**Lair1, Leukocyte-associated immunoglobulin-like receptor 1, Mus musculus**

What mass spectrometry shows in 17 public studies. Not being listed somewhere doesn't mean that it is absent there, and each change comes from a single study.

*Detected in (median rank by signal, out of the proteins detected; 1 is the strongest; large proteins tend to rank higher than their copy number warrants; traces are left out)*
* cultured microglia	no. 2300 of 7000 (1 study)
* liver-recruited macrophages	no. 2200 of 4600 (1 study)
* IMG microglial cells	no. 3000 of 8100 (1 study)
* microglia	no. 3700 of 6700 (4 studies, 3300 to 4700)
* gonadal white adipocytes	no. 4300 of 7600 (1 study)
* bone marrow-derived macrophages	no. 4400 of 7100 (4 studies, 3200 to 5200)
* spinal cord macrophages	no. 5000 of 8400 (1 study)

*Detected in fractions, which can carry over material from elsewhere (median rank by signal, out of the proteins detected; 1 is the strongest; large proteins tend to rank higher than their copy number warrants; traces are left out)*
* brain, extracellular vesicles	no. 550 of 3700 (1 study)

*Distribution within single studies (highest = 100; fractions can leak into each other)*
* cultured microglia 100, microglia 14, BV-2 cells 6

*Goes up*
* Compound 27 Elovl1 inhibitor (5 days) vs vehicle — cytoplasmic fraction of bone marrow cells from INR leukemic mice co-cultured with bone marrow endothelial cells — 1.8× (n=3)
* DSS colitis day 80 vs healthy — decellularized extracellular matrix of colon from mice — 2.9× (n=5)
* interleukin-4 (24 h) vs untreated, in wild type cells — immortalized adult-derived mouse microglial (IMG) cells — 1.7× (n=3)
* LPS (24 h) vs untreated, in Kdm5b knockout cells — immortalized adult-derived mouse microglial (IMG) cells — 1.8× (n=3)
* IL-4 and IL-33 vs untreated — cultured primary mouse mast cells — 1.6× (n=4)

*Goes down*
* APP NL-G-F knock-in vs wild type, 12 months old — CD11b-positive microglia isolated from cerebrum of mice — 1.9× (n=3)

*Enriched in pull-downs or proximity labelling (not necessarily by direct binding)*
* lock-HRP conjugate vs unlinked lock and HRP mixture, on pMHC N4 probes — streptavidin pull-downs of biotin-tagged proteins from OT-1 CD8+ T cells on DNA tension probe surfaces presenting pMHC N4 — 3.7× (n=3)

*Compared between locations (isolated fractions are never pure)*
* exosomes vs parental cell lysate — Mus musculus T-cell blasts — quantified only in CD4 exosomes (n=3)
* TIS vs parental cell lysate — Mus musculus T-cell blasts — quantified only in CD8 TIS (n=3)